SLC25A4 (ADP/ATP translocase) in Sus scrofa

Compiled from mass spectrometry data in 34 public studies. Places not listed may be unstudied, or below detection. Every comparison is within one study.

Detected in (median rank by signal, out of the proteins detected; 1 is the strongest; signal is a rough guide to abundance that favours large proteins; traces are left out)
heart [#8 of 2400 (1 study)]
left atrium [#18 of 5200 (1 study)]
right atrium [#18 of 5200 (1 study)]
right ventricle [#24 of 5000 (1 study)]
heart left ventricle [#21 of 2400 (2 studies)]
left ventricle [#31 of 5000 (1 study)]
longissimus dorsi muscle [#39 of 5100 (1 study)]
proximal colon [#36 of 3500 (1 study)]
heart [#25 of 1400 (1 study)]
distal colon [#48 of 3200 (1 study)]
cecum [#59 of 3500 (1 study)]
skeletal muscle [#62 of 1900 (2 studies, 59 to 65)]
duodenum [#100 of 3500 (1 study)]
vocal fold [#71 of 1600 (1 study)]
caudate nucleus [#130 of 5100 (1 study)]
stomach fundus [#100 of 2400 (1 study)]
stomach pylorus [#130 of 3000 (1 study)]
liver [#150 of 3700 (2 studies, 130 to 160)]
jejunum [#150 of 3500 (1 study)]
pituitary gland [#220 of 6400 (1 study)]
artery [#130 of 2100 (1 study)]
cerebral cortex [#330 of 4600 (1 study)]
pancreatic ductal organoids [#450 of 8300 (1 study)]
fermented sausage (Sus scrofa with Lactococcus lactis) [#230 of 1900 (1 study)]
ileum [#330 of 3300 (1 study)]
oocytes [#260 of 1700 (1 study)]
lung [#530 of 6100 (1 study)]
skeletal muscle [#200 of 780 (1 study)]
breast [#510 of 2200 (1 study)]
kidney [#740 of 3300 (1 study)]
small intestine submucosa [#530 of 1300 (1 study)]
pancreas [#1200 of 6500 (2 studies, 670 to 1800)]
glomerulus [#740 of 1400 (1 study)]
lung [#1600 of 4600 (1 study)]
granulosa cells [#1300 of 3100 (1 study)]
lung upper lobe [#1400 of 2900 (1 study)]
sperm [#1100 of 1700 (1 study)]
lung lower lobe [#1500 of 3200 (1 study)]
peripheral blood mononuclear cells [#1500 of 2800 (1 study)]
anterior pituitary cells [#2400 of 6400 (1 study)]
IPEC-J2 cells (Sus scrofa with Salmonella enterica) [#1400 of 2100 (1 study)]

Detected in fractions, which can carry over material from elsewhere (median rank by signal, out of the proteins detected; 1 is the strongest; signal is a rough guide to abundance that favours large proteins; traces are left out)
stomach, extracellular matrix [#59 of 560 (1 study)]
artery, decellularized extracellular matrix [#140 of 2400 (1 study)]
gastric parietal cells, stimulation-associated vesicles [#150 of 2400 (1 study)]
stomach, decellularized extracellular matrix [#66 of 310 (1 study)]
gastric parietal cells, tubulovesicles [#180 of 2400 (1 study)]
liver, microsomes [#180 of 1800 (1 study)]
breast, decellularized extracellular matrix [#350 of 1300 (1 study)]
liver, microsomes [#440 of 1600 (1 study)]

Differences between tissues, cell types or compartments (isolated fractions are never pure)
jejunum vs proximal colon — gastrointestinal mucus of adult pig — 1.5-fold higher (n=3)